**I79_000383 (Importin-5) in Cricetulus griseus**

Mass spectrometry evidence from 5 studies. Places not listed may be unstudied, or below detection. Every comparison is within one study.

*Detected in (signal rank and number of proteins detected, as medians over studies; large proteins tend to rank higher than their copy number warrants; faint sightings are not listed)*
CHO-K1 cells | #250 of 3700 (4 studies, 96 to 290)
CHO-K1GS cells | #470 of 4700 (1 study)

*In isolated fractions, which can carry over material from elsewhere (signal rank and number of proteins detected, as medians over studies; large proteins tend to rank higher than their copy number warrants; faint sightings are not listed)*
CHO cells, subcellular fractions pooled | #860 of 4600 (1 study)

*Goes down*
day 7 vs day 3 of fed-batch cultivation [CHO-K1 cells from 2 L bioreactor fed-batch cultivations]: 1.9× (n=3)